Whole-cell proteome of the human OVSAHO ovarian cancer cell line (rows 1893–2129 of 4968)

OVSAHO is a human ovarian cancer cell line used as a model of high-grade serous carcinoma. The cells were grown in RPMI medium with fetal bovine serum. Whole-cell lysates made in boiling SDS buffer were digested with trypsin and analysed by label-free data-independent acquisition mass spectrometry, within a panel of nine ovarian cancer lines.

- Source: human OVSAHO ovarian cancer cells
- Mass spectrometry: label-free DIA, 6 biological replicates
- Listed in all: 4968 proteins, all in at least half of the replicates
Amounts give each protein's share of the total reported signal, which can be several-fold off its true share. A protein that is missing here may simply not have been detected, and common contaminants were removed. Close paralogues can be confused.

| rank | gene name | description | amount (ppm) | detected in |
| --- | --- | --- | --- | --- |
| 1893 | CSTF2 | Cleavage stimulation factor subunit 2 | 69 | 6/6 |
| 1894 | DIDO1 | Death-inducer obliterator 1 | 69 | 6/6 |
| 1895 | PPP1R7 | Protein phosphatase 1 regulatory subunit 7 | 69 | 6/6 |
| 1896 | PACSIN3 | Protein kinase C and casein kinase substrate in neurons protein 3 | 69 | 6/6 |
| 1897 | SULT1A1 | Sulfotransferase 1A1 | 69 | 6/6 |
| 1898 | SHTN1 | Shootin-1 | 69 | 6/6 |
| 1899 | PANK4 | 4'-phosphopantetheine phosphatase | 69 | 6/6 |
| 1900 | NHLRC2 | NHL repeat-containing protein 2 | 68 | 6/6 |
| 1901 | MFN1 | Mitofusin-1 | 68 | 6/6 |
| 1902 | SLC4A2 | Anion exchange protein 2 | 68 | 6/6 |
| 1903 | FAH | Fumarylacetoacetase | 68 | 6/6 |
| 1904 | UBE2E1/UBE2E2 | Ubiquitin-conjugating enzyme E2 E1 | 68 | 6/6 |
| 1905 | UQCC2 | Ubiquinol-cytochrome c reductase complex assembly factor 2 | 68 | 6/6 |
| 1906 | Q6ZSR9 | Uncharacterized protein FLJ45252 | 68 | 6/6 |
| 1907 | SCYL1 | N-terminal kinase-like protein | 68 | 6/6 |
| 1908 | SNX4 | Sorting nexin-4 | 68 | 6/6 |
| 1909 | REXO2 | Oligoribonuclease, mitochondrial | 68 | 6/6 |
| 1910 | TMPO | Lamina-associated polypeptide 2, isoform alpha | 68 | 6/6 |
| 1911 | CPPED1 | Serine/threonine-protein phosphatase CPPED1 | 68 | 6/6 |
| 1912 | NSFL1C | NSFL1 cofactor p47 | 68 | 6/6 |
| 1913 | KIF16B | Kinesin-like protein KIF16B | 68 | 4/6 |
| 1914 | PDLIM1 | PDZ and LIM domain protein 1 | 68 | 6/6 |
| 1915 | NDUFA5 | NADH dehydrogenase [ubiquinone] 1 alpha subcomplex subunit 5 | 68 | 6/6 |
| 1916 | SEC62 | Translocation protein SEC62 | 67 | 6/6 |
| 1917 | PPP5C | Serine/threonine-protein phosphatase 5 | 67 | 6/6 |
| 1918 | ZRANB2 | Zinc finger Ran-binding domain-containing protein 2 | 67 | 6/6 |
| 1919 | WDR3 | WD repeat-containing protein 3 | 67 | 6/6 |
| 1920 | RBM26 | RNA-binding protein 26 | 67 | 6/6 |
| 1921 | MAGT1 | Dolichyl-diphosphooligosaccharide--protein glycosyltransferase subunit MAGT1 | 67 | 6/6 |
| 1922 | MRPS14 | Small ribosomal subunit protein uS14m | 67 | 5/6 |
| 1923 | DYNC1LI2 | Cytoplasmic dynein 1 light intermediate chain 2 | 67 | 6/6 |
| 1924 | SNRPGP15/SNRPG | Putative small nuclear ribonucleoprotein G-like protein 15 | 67 | 6/6 |
| 1925 | WDR12 | Ribosome biogenesis protein WDR12 | 67 | 6/6 |
| 1926 | ISOC2 | Isochorismatase domain-containing protein 2 | 67 | 6/6 |
| 1927 | CHCHD2 | Coiled-coil-helix-coiled-coil-helix domain-containing protein 2 | 67 | 6/6 |
| 1928 | PATJ | InaD-like protein | 67 | 6/6 |
| 1929 | RPS6KA1 | Ribosomal protein S6 kinase alpha-1 | 67 | 6/6 |
| 1930 | UBE4A | Ubiquitin conjugation factor E4 A | 67 | 6/6 |
| 1931 | SGPL1 | Sphingosine-1-phosphate lyase 1 | 67 | 6/6 |
| 1932 | WDR11 | WD repeat-containing protein 11 | 67 | 6/6 |
| 1933 | TBL1XR1 | F-box-like/WD repeat-containing protein TBL1XR1 | 67 | 6/6 |
| 1934 | MRPL21 | Large ribosomal subunit protein bL21m | 67 | 6/6 |
| 1935 | AP2A2 | AP-2 complex subunit alpha-2 | 67 | 6/6 |
| 1936 | CSNK1A1 | Casein kinase I isoform alpha | 67 | 6/6 |
| 1937 | MCCC1 | Methylcrotonoyl-CoA carboxylase subunit alpha, mitochondrial | 67 | 6/6 |
| 1938 | BAX | Apoptosis regulator BAX | 67 | 6/6 |
| 1939 | MTX1 | Metaxin-1 | 67 | 6/6 |
| 1940 | CASP3 | Caspase-3 | 67 | 6/6 |
| 1941 | FUNDC2 | FUN14 domain-containing protein 2 | 67 | 6/6 |
| 1942 | GGH | Gamma-glutamyl hydrolase | 67 | 6/6 |
| 1943 | CKB | Creatine kinase B-type | 67 | 6/6 |
| 1944 | TSR1 | Pre-rRNA-processing protein TSR1 homolog | 67 | 6/6 |
| 1945 | RPS6KA3 | Ribosomal protein S6 kinase alpha-3 | 67 | 6/6 |
| 1946 | NUDT9 | ADP-ribose pyrophosphatase, mitochondrial | 66 | 6/6 |
| 1947 | CYB5R4 | Cytochrome b5 reductase 4 | 66 | 5/6 |
| 1948 | MBLAC2 | Acyl-coenzyme A thioesterase MBLAC2 | 66 | 6/6 |
| 1949 | MRPS2 | Small ribosomal subunit protein uS2m | 66 | 6/6 |
| 1950 | KIF2C | Kinesin-like protein KIF2C | 66 | 6/6 |
| 1951 | COX15 | Heme A synthase COX15 | 66 | 6/6 |
| 1952 | YIF1A | Protein YIF1A | 66 | 6/6 |
| 1953 | RBBP7 | Histone-binding protein RBBP7 | 66 | 6/6 |
| 1954 | APOE | Apolipoprotein E | 66 | 6/6 |
| 1955 | THOP1 | Thimet oligopeptidase | 66 | 6/6 |
| 1956 | PPP3CB/PPP3CA | Serine/threonine-protein phosphatase 2B catalytic subunit beta isoform | 66 | 6/6 |
| 1957 | PAK1IP1 | p21-activated protein kinase-interacting protein 1 | 66 | 6/6 |
| 1958 | CLIC5 | Chloride intracellular channel protein 5 | 66 | 6/6 |
| 1959 | PTPN11 | Tyrosine-protein phosphatase non-receptor type 11 | 66 | 6/6 |
| 1960 | VAMP8 | Vesicle-associated membrane protein 8 | 66 | 6/6 |
| 1961 | AGPS | Alkyldihydroxyacetonephosphate synthase, peroxisomal | 66 | 6/6 |
| 1962 | COL4A2 | Collagen alpha-2(IV) chain | 66 | 6/6 |
| 1963 | POLRMT | DNA-directed RNA polymerase, mitochondrial | 66 | 6/6 |
| 1964 | LPCAT3 | Lysophospholipid acyltransferase 5 | 66 | 6/6 |
| 1965 | DVL2 | Segment polarity protein dishevelled homolog DVL-2 | 65 | 6/6 |
| 1966 | ABLIM1 | Actin-binding LIM protein 1 | 65 | 6/6 |
| 1967 | INPPL1 | Phosphatidylinositol 3,4,5-trisphosphate 5-phosphatase 2 | 65 | 6/6 |
| 1968 | PRPF31 | U4/U6 small nuclear ribonucleoprotein Prp31 | 65 | 6/6 |
| 1969 | GLS | Glutaminase kidney isoform, mitochondrial | 65 | 6/6 |
| 1970 | GEMIN5 | Gem-associated protein 5 | 65 | 6/6 |
| 1971 | ABCF3 | ATP-binding cassette sub-family F member 3 | 65 | 6/6 |
| 1972 | MTMR2 | Phosphatidylinositol-3,5-bisphosphate 3-phosphatase MTMR2 | 65 | 4/6 |
| 1973 | PARVB/PARVA | Beta-parvin | 65 | 6/6 |
| 1974 | UFL1 | E3 UFM1-protein ligase 1 | 65 | 6/6 |
| 1975 | ALDH4A1 | Delta-1-pyrroline-5-carboxylate dehydrogenase, mitochondrial | 65 | 6/6 |
| 1976 | SORT1 | Sortilin | 65 | 6/6 |
| 1977 | MRPL9 | Large ribosomal subunit protein bL9m | 65 | 6/6 |
| 1978 | PPIG | Peptidyl-prolyl cis-trans isomerase G | 65 | 6/6 |
| 1979 | LPP | Lipoma-preferred partner | 65 | 6/6 |
| 1980 | TBCE | Tubulin-specific chaperone E | 65 | 6/6 |
| 1981 | RCL1 | RNA 3'-terminal phosphate cyclase-like protein | 65 | 6/6 |
| 1982 | PON2 | Serum paraoxonase/arylesterase 2 | 65 | 6/6 |
| 1983 | DIABLO | Diablo IAP-binding mitochondrial protein | 65 | 6/6 |
| 1984 | U2SURP | U2 snRNP-associated SURP motif-containing protein | 64 | 6/6 |
| 1985 | AP3M1 | AP-3 complex subunit mu-1 | 64 | 6/6 |
| 1986 | TOR1AIP1 | Torsin-1A-interacting protein 1 | 64 | 6/6 |
| 1987 | RANBP2 | E3 SUMO-protein ligase RanBP2 | 64 | 6/6 |
| 1988 | CHID1 | Chitinase domain-containing protein 1 | 64 | 6/6 |
| 1989 | LSM6 | U6 snRNA-associated Sm-like protein LSm6 | 64 | 6/6 |
| 1990 | PACSIN2 | Protein kinase C and casein kinase substrate in neurons protein 2 | 64 | 6/6 |
| 1991 | CDC73 | Parafibromin | 64 | 6/6 |
| 1992 | SLC25A12 | Electrogenic aspartate/glutamate antiporter SLC25A12, mitochondrial | 64 | 6/6 |
| 1993 | SEC63 | Translocation protein SEC63 homolog | 64 | 6/6 |
| 1994 | EIF2AK2 | Interferon-induced, double-stranded RNA-activated protein kinase | 64 | 6/6 |
| 1995 | SPRYD4 | SPRY domain-containing protein 4 | 64 | 6/6 |
| 1996 | CPD | Carboxypeptidase D | 64 | 6/6 |
| 1997 | CIAO1 | Probable cytosolic iron-sulfur protein assembly protein CIAO1 | 64 | 6/6 |
| 1998 | MRPL55 | Large ribosomal subunit protein mL55 | 64 | 6/6 |
| 1999 | RAB10 | Ras-related protein Rab-10 | 64 | 6/6 |
| 2000 | RUSF1 | RUS family member 1 | 64 | 6/6 |
| 2001 | TPD52L1 | Tumor protein D53 | 64 | 6/6 |
| 2002 | AP3D1 | AP-3 complex subunit delta-1 | 64 | 6/6 |
| 2003 | NUP153 | Nuclear pore complex protein Nup153 | 64 | 6/6 |
| 2004 | TPT1 | Translationally-controlled tumor protein | 64 | 6/6 |
| 2005 | PGPEP1 | Pyroglutamyl-peptidase 1 | 64 | 6/6 |
| 2006 | CCDC47 | PAT complex subunit CCDC47 | 64 | 6/6 |
| 2007 | PRMT6 | Protein arginine N-methyltransferase 6 | 64 | 5/6 |
| 2008 | CCDC9 | Coiled-coil domain-containing protein 9 | 64 | 6/6 |
| 2009 | ZNF622 | Cytoplasmic 60S subunit biogenesis factor ZNF622 | 64 | 6/6 |
| 2010 | PRPF3 | U4/U6 small nuclear ribonucleoprotein Prp3 | 64 | 6/6 |
| 2011 | RABIF | Guanine nucleotide exchange factor MSS4 | 64 | 6/6 |
| 2012 | SUMF2 | Inactive C-alpha-formylglycine-generating enzyme 2 | 63 | 6/6 |
| 2013 | UBA3 | NEDD8-activating enzyme E1 catalytic subunit | 63 | 6/6 |
| 2014 | EML4 | Echinoderm microtubule-associated protein-like 4 | 63 | 6/6 |
| 2015 | ATXN2L | Ataxin-2-like protein | 63 | 6/6 |
| 2016 | USP47 | Ubiquitin carboxyl-terminal hydrolase 47 | 63 | 6/6 |
| 2017 | HMGCL | Hydroxymethylglutaryl-CoA lyase, mitochondrial | 63 | 6/6 |
| 2018 | ARID2 | AT-rich interactive domain-containing protein 2 | 63 | 6/6 |
| 2019 | ITGB5 | Integrin beta-5 | 63 | 6/6 |
| 2020 | SLC12A7 | Solute carrier family 12 member 7 | 63 | 3/6 |
| 2021 | CIAPIN1 | Anamorsin | 63 | 6/6 |
| 2022 | RBM4 | RNA-binding protein 4 | 63 | 6/6 |
| 2023 | CASK | Peripheral plasma membrane protein CASK | 63 | 6/6 |
| 2024 | CEND1 | Cell cycle exit and neuronal differentiation protein 1 | 63 | 6/6 |
| 2025 | PEF1 | Peflin | 63 | 6/6 |
| 2026 | GNAI1 | Guanine nucleotide-binding protein G(i) subunit alpha-1 | 63 | 6/6 |
| 2027 | MAGEA1 | Melanoma-associated antigen 1 | 63 | 6/6 |
| 2028 | SCEL | Sciellin | 63 | 6/6 |
| 2029 | EPCAM | Epithelial cell adhesion molecule | 63 | 6/6 |
| 2030 | AK3 | GTP:AMP phosphotransferase AK3, mitochondrial | 63 | 6/6 |
| 2031 | CARHSP1 | Calcium-regulated heat-stable protein 1 | 63 | 6/6 |
| 2032 | IGF2R | Cation-independent mannose-6-phosphate receptor | 63 | 6/6 |
| 2033 | ABRAXAS2 | BRISC complex subunit Abraxas 2 | 62 | 6/6 |
| 2034 | GOSR2 | Golgi SNAP receptor complex member 2 | 62 | 6/6 |
| 2035 | TRUB1 | Pseudouridylate synthase TRUB1 | 62 | 6/6 |
| 2036 | SARS2 | Serine--tRNA ligase, mitochondrial | 62 | 6/6 |
| 2037 | ADNP | Activity-dependent neuroprotector homeobox protein | 62 | 6/6 |
| 2038 | KIF21A | Kinesin-like protein KIF21A | 62 | 6/6 |
| 2039 | EDC4 | Enhancer of mRNA-decapping protein 4 | 62 | 6/6 |
| 2040 | MRPS6 | Small ribosomal subunit protein bS6m | 62 | 6/6 |
| 2041 | SMNDC1 | Survival of motor neuron-related-splicing factor 30 | 62 | 6/6 |
| 2042 | MRPL16 | Large ribosomal subunit protein uL16m | 62 | 6/6 |
| 2043 | SMU1 | WD40 repeat-containing protein SMU1 | 62 | 6/6 |
| 2044 | MIEN1 | Migration and invasion enhancer 1 | 62 | 6/6 |
| 2045 | VPS45 | Vacuolar protein sorting-associated protein 45 | 62 | 6/6 |
| 2046 | TAF15 | TATA-binding protein-associated factor 2N | 62 | 6/6 |
| 2047 | UQCRQ | Cytochrome b-c1 complex subunit 8 | 62 | 6/6 |
| 2048 | PAK1 | Serine/threonine-protein kinase PAK 1 | 62 | 6/6 |
| 2049 | RNF114 | E3 ubiquitin-protein ligase RNF114 | 62 | 6/6 |
| 2050 | OGT | UDP-N-acetylglucosamine--peptide N-acetylglucosaminyltransferase 110 kDa subunit | 62 | 6/6 |
| 2051 | NUP133 | Nuclear pore complex protein Nup133 | 61 | 6/6 |
| 2052 | RRP1B | Ribosomal RNA processing protein 1 homolog B | 61 | 6/6 |
| 2053 | PITHD1 | PITH domain-containing protein 1 | 61 | 6/6 |
| 2054 | CLPX | ATP-dependent clpX-like chaperone, mitochondrial | 61 | 6/6 |
| 2055 | AP1S1 | AP-1 complex subunit sigma-1A | 61 | 6/6 |
| 2056 | GLRX5 | Glutaredoxin-related protein 5, mitochondrial | 61 | 6/6 |
| 2057 | SMARCE1 | SWI/SNF-related matrix-associated actin-dependent regulator of chromatin subfamily E member 1 | 61 | 6/6 |
| 2058 | MCM5 | DNA replication licensing factor MCM5 | 61 | 6/6 |
| 2059 | GUK1 | Guanylate kinase | 61 | 6/6 |
| 2060 | SUCLA2 | Succinate--CoA ligase [ADP-forming] subunit beta, mitochondrial | 61 | 6/6 |
| 2061 | OSGEP | tRNA N6-adenosine threonylcarbamoyltransferase | 61 | 6/6 |
| 2062 | SMARCA4 | SWI/SNF-related matrix-associated actin-dependent regulator of chromatin subfamily A member 4 | 61 | 6/6 |
| 2063 | RAB3GAP1 | Rab3 GTPase-activating protein catalytic subunit | 61 | 6/6 |
| 2064 | UBE2T | Ubiquitin-conjugating enzyme E2 T | 61 | 6/6 |
| 2065 | HSPA4L | Heat shock 70 kDa protein 4L | 61 | 6/6 |
| 2066 | DTD1 | D-aminoacyl-tRNA deacylase 1 | 61 | 6/6 |
| 2067 | SRP54 | Signal recognition particle subunit SRP54 | 61 | 6/6 |
| 2068 | NUP188 | Nucleoporin NUP188 | 61 | 6/6 |
| 2069 | TMT1A | Thiol S-methyltransferase TMT1A | 60 | 6/6 |
| 2070 | PMVK | Phosphomevalonate kinase | 60 | 6/6 |
| 2071 | GBA1 | Lysosomal acid glucosylceramidase | 60 | 6/6 |
| 2072 | NBN | Nibrin | 60 | 6/6 |
| 2073 | PICALM | Phosphatidylinositol-binding clathrin assembly protein | 60 | 6/6 |
| 2074 | PELO | Protein pelota homolog | 60 | 6/6 |
| 2075 | DHX16 | Pre-mRNA-splicing factor ATP-dependent RNA helicase DHX16 | 60 | 6/6 |
| 2076 | BCCIP | BRCA2 and CDKN1A-interacting protein | 60 | 6/6 |
| 2077 | NDUFAF2 | NADH dehydrogenase [ubiquinone] 1 alpha subcomplex assembly factor 2 | 60 | 6/6 |
| 2078 | CRK | Adapter molecule crk | 60 | 6/6 |
| 2079 | TPM1 | Tropomyosin alpha-1 chain | 60 | 6/6 |
| 2080 | KLHL14 | Kelch-like protein 14 | 60 | 6/6 |
| 2081 | MOB4 | MOB-like protein phocein | 60 | 6/6 |
| 2082 | PHC2 | Polyhomeotic-like protein 2 | 60 | 5/6 |
| 2083 | NEMF | Ribosome quality control complex subunit NEMF | 60 | 6/6 |
| 2084 | FDXR | NADPH:adrenodoxin oxidoreductase, mitochondrial | 60 | 6/6 |
| 2085 | AAAS | Aladin | 60 | 6/6 |
| 2086 | PUM1 | Pumilio homolog 1 | 60 | 6/6 |
| 2087 | GATAD2A | Transcriptional repressor p66-alpha | 59 | 6/6 |
| 2088 | LIMS1 | LIM and senescent cell antigen-like-containing domain protein 1 | 59 | 6/6 |
| 2089 | SEC23IP | SEC23-interacting protein | 59 | 6/6 |
| 2090 | EXOSC9 | Exosome complex component RRP45 | 59 | 6/6 |
| 2091 | HCCS | Holocytochrome c-type synthase | 59 | 6/6 |
| 2092 | CPSF3 | Cleavage and polyadenylation specificity factor subunit 3 | 59 | 6/6 |
| 2093 | CHMP3 | Charged multivesicular body protein 3 | 59 | 6/6 |
| 2094 | ABI1 | Abl interactor 1 | 59 | 6/6 |
| 2095 | RGS10 | Regulator of G-protein signaling 10 | 59 | 6/6 |
| 2096 | PCYT2 | Ethanolamine-phosphate cytidylyltransferase | 59 | 6/6 |
| 2097 | FLAD1 | FAD synthase | 59 | 6/6 |
| 2098 | CTBP1 | C-terminal-binding protein 1 | 59 | 6/6 |
| 2099 | GSPT1/GSPT2 | Eukaryotic peptide chain release factor GTP-binding subunit ERF3A | 59 | 6/6 |
| 2100 | TARS2 | Threonine--tRNA ligase, mitochondrial | 59 | 6/6 |
| 2101 | ATP5PF | ATP synthase peripheral stalk subunit F6, mitochondrial | 59 | 6/6 |
| 2102 | PADI2 | Protein-arginine deiminase type-2 | 59 | 6/6 |
| 2103 | CFB | Complement factor B | 59 | 6/6 |
| 2104 | WBP2 | WW domain-binding protein 2 | 59 | 6/6 |
| 2105 | OSTC | Oligosaccharyltransferase complex subunit OSTC | 59 | 6/6 |
| 2106 | SNX5 | Sorting nexin-5 | 59 | 6/6 |
| 2107 | CASP6 | Caspase-6 | 59 | 6/6 |
| 2108 | ATP6V1B1/ATP6V1B2 | V-type proton ATPase subunit B, kidney isoform | 59 | 6/6 |
| 2109 | CPSF2 | Cleavage and polyadenylation specificity factor subunit 2 | 59 | 6/6 |
| 2110 | AGTRAP | Type-1 angiotensin II receptor-associated protein | 59 | 6/6 |
| 2111 | FOXK1 | Forkhead box protein K1 | 59 | 6/6 |
| 2112 | PAF1 | RNA polymerase II-associated factor 1 homolog | 59 | 6/6 |
| 2113 | NMRAL1 | NmrA-like family domain-containing protein 1 | 59 | 6/6 |
| 2114 | NAE1 | NEDD8-activating enzyme E1 regulatory subunit | 59 | 6/6 |
| 2115 | VKORC1 | Vitamin K epoxide reductase complex subunit 1 | 59 | 6/6 |
| 2116 | ARHGAP4 | Rho GTPase-activating protein 4 | 59 | 6/6 |
| 2117 | KTN1 | Kinectin | 59 | 6/6 |
| 2118 | SEPTIN10 | Septin-10 | 59 | 6/6 |
| 2119 | EMC4 | ER membrane protein complex subunit 4 | 59 | 6/6 |
| 2120 | RCN2 | Reticulocalbin-2 | 59 | 6/6 |
| 2121 | DCTN4 | Dynactin subunit 4 | 58 | 6/6 |
| 2122 | P3H1 | Prolyl 3-hydroxylase 1 | 58 | 6/6 |
| 2123 | VPS16 | Vacuolar protein sorting-associated protein 16 homolog | 58 | 6/6 |
| 2124 | SORCS2 | VPS10 domain-containing receptor SorCS2 | 58 | 6/6 |
| 2125 | LAMTOR5 | Ragulator complex protein LAMTOR5 | 58 | 6/6 |
| 2126 | MCM4 | DNA replication licensing factor MCM4 | 58 | 6/6 |
| 2127 | TTC4 | Tetratricopeptide repeat protein 4 | 58 | 6/6 |
| 2128 | ZNF185 | Zinc finger protein 185 | 58 | 6/6 |
| 2129 | SART1 | U4/U6.U5 tri-snRNP-associated protein 1 | 58 | 6/6 |